**Streptomyces coelicolor SCO2837 (Secreted protein)**

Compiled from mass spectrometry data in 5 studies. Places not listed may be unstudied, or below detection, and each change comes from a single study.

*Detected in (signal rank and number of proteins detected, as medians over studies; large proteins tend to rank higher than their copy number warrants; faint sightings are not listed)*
cultured cells [rank 700 of 1900 (4 studies, 540 to 850)]

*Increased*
strain 2H1A vs wild type [Streptomyces coelicolor colonies grown on SFM agar]: 1.5× (n=3)
tetracycline (0.25 µg/ml, 2 h) vs untreated, in wild type [70S ribosome fractions from wild-type Streptomyces coelicolor A3(2) cells]: 1.7× (n=4)

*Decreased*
M1152 vs M145 at 33 h after inoculation [mycelium of Streptomyces coelicolor M1152 from batch fermentations vs mycelium of Streptomyces coelicolor M145 from batch fermentations]: 3.6× (n=3)
atrA overexpression vs empty vector, both in scbA deletion strain, 27 h [Streptomyces coelicolor A3(2) scbA deletion strains grown on solid 79NG medium]: 2.1× (n=3)